Title: Effect of adding CCPG1 loss to a FAM134A/B/C and TEX264 quadruple knockout in human H9-derived induced neurons at day 12

Two closely related knockout lines of day-12 induced neurons, made from H9 human embryonic stem cells through NGN2-driven differentiation, are compared here. Both lack FAM134A, FAM134B, FAM134C and TEX264; one additionally lacks CCPG1, an ER-phagy receptor with a lumenal domain proposed to select soluble ER cargo. The comparison isolates what CCPG1 contributes on top of the other receptors.

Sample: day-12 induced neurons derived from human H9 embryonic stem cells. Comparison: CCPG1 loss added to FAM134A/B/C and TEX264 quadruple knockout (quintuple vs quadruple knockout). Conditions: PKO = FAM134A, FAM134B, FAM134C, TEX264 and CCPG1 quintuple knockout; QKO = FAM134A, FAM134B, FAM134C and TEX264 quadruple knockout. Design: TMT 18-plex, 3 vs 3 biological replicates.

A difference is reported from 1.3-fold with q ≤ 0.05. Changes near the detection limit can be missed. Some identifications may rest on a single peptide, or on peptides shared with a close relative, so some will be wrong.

Of 5974 proteins compared, 154 were higher and 25 lower in “PKO” than in “QKO”.

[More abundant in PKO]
• PRKCB	3.7×
• BANF1	3.4×
• MICALL2	2.9×
• UBE2G2	2.6×
• RPS27A	2.5×
• U2AF1	2.4×
• PCBP3	2.2×
• C8orf82	2.1×
• SF3B5	2×
• NEUROD1	2×
• HSPA2	1.9×
• FAHD1	1.9×
• MRPS12	1.9×
• VAPA	1.8×
• ATP5F1E	1.8×
• ETFDH	1.8×
• GNB2	1.8×
• GNB1	1.7×
• TUBA1C	1.7×
• PSAP	1.7×
• CNPY2	1.7×
• SPARC	1.7×
• TSFM	1.7×
• GLO1	1.7×
• NADK2	1.7×
• GNB4	1.7×
• MRPS6	1.7×
• INCENP	1.7×
• SEC13	1.6×
• NUDT3	1.6×
• MANF	1.6×
• NIPSNAP2	1.6×
• UQCRC1	1.6×
• CSPG4	1.6×
• HNRNPL	1.6×
• RACK1	1.6×
• KPNA6	1.6×
• CBX5	1.6×
• SAFB	1.6×
• TACC3	1.6×
• UCHL1	1.6×
• BRCA2	1.5×
• CENPF	1.5×
• CBX1	1.5×
• ACOT8	1.5×
• GATM	1.5×
• ATP5F1C	1.5×
• IDH3B	1.5×
• LANCL1	1.5×
• MTAP	1.5×
• PGP	1.5×
• SYP	1.5×
• MRPS26	1.5×
• SPRYD4	1.5×
• CAT	1.5×
• TOP2A	1.5×
• BHMT	1.5×
• ATAD2	1.5×
• ILVBL	1.5×
• UHRF1	1.5×
• GLRX2	1.4×
• UBE2M	1.4×
• P4HA2	1.4×
• RIDA	1.4×
• AURKB	1.4×
• SH3BGRL2	1.4×
• FAM98B	1.4×
• TUBB2A	1.4×
• NIP7	1.4×
• PKMYT1	1.4×
• RPL32	1.4×
• AGPAT5	1.4×
• MRPL53	1.4×
• HMGA2	1.4×
• SLIRP	1.4×
• UBE2C	1.4×
• NPC2	1.4×
• IDH2	1.4×
• TMX1	1.4×
• QRSL1	1.4×
• GFM1	1.4×
• CHAF1B	1.4×
• KIF20B	1.4×
• VDAC2	1.4×
• MKI67	1.4×
• CILP2	1.4×
• RPS12	1.4×
• RPLP0	1.4×
• SMARCC1	1.4×
• BLM	1.4×
• CD81	1.4×
• KIF20A	1.4×
• MRPL23	1.4×
• LGMN	1.4×
• RANBP6	1.4×
• DNTTIP1	1.4×
• SPON2	1.4×
• RFTN1	1.4×
• NRBF2	1.4×
• ALDH9A1	1.4×
• TUBB1	1.4×
• CTPS1	1.4×
• DSTN	1.4×
• PDK1	1.4×
• DCK	1.4×
• SNRNP40	1.4×
• NDUFA8	1.4×
• DHX30	1.4×
• LRRC59	1.4×
• NUTF2	1.4×
• FKBP4	1.4×
• MARCKSL1	1.4×
• WDR5	1.4×
• HSD17B10	1.4×
• NDUFS8	1.4×
• IFT27	1.3×
• KIF22	1.3×
• PRPF19	1.3×
• KIF14	1.3×
• P4HA1	1.3×
• PSMA6	1.3×
• RACGAP1	1.3×
• NDUFA2	1.3×
• HSPA9	1.3×
• NARF	1.3×
• SRSF9	1.3×
• DLGAP5	1.3×
• EXOSC8	1.3×
• CTSB	1.3×
• EBNA1BP2	1.3×
• OAT	1.3×
• ISOC2	1.3×
• ATP1B1	1.3×
• CAPZA1	1.3×
• KIFC1	1.3×
• MRPL17	1.3×
• GINS2	1.3×
• EIF2S3	1.3×
• KIF2C	1.3×
• ATP2A1	1.3×
• ABHD11	1.3×
• PHETA1	1.3×
• PYCR2	1.3×
• H1-2	1.3×
• THOC6	1.3×
• ZC3H7A	1.3×
• NCAPD3	1.3×
• AUH	1.3×
• GPT2	1.3×
• NCS1	1.3×
• H1-5	1.3×
• MOB4	1.3×
• ONECUT1	1.3×
• DDX39A	1.3×

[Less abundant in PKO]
• NLRP2	23×
• SSH3	4.2×
• PAWR	3.7×
• PUS7L	1.7×
• IRAK4	1.5×
• RNASEL	1.5×
• GAN	1.4×
• CHM	1.4×
• XPOT	1.4×
• MAP2K4	1.4×
• MINDY3	1.4×
• RAB6A	1.4×
• VPS11	1.4×
• ARHGEF10L	1.4×
• AP1G1	1.4×
• RAB8A	1.4×
• RAB10	1.4×
• RBKS	1.4×
• GSK3B	1.3×
• FABP3	1.3×
• GNPDA1	1.3×
• PSMD12	1.3×
• CFAP20	1.3×
• PDE1A	1.3×
• SETD7	1.3×

ER proteins as a whole do not shift here, so the changes concern a narrower set of proteins. NLRP2 falls very steeply, which is more likely a clonal difference than an effect of CCPG1. Both lines are clones derived one from the other, so some differences may reflect clonal drift.